== Macaca mulatta Anamorsin (CIAPIN1) ==

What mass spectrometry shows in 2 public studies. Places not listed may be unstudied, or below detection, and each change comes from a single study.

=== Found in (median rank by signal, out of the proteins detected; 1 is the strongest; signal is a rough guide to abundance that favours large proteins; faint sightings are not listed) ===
- seminal plasma  no. 1000 of 1600 (1 study)
- duodenum  no. 2100 of 5900 (1 study)
- hypothalamus  no. 2100 of 6100 (1 study)
- pituitary gland  no. 2400 of 7200 (1 study)
- supramarginal gyrus  no. 2400 of 6200 (1 study)
- superior temporal gyrus  no. 2400 of 6000 (1 study)
- thyroid gland  no. 2300 of 5000 (1 study)
- heart  no. 1900 of 3300 (1 study)
- thymus  no. 2900 of 6800 (1 study)
- spleen  no. 2900 of 6400 (1 study)
- kidney  no. 3100 of 5900 (1 study)
- stomach  no. 3400 of 6600 (1 study)
- ovary  no. 2900 of 4400 (1 study)
- frontal pole  no. 3600 of 6000 (1 study)
- pancreas  no. 3300 of 5300 (1 study)
- cecum  no. 3800 of 6500 (1 study)
- liver  no. 3400 of 4900 (1 study)
- fallopian tube  no. 4400 of 6400 (1 study)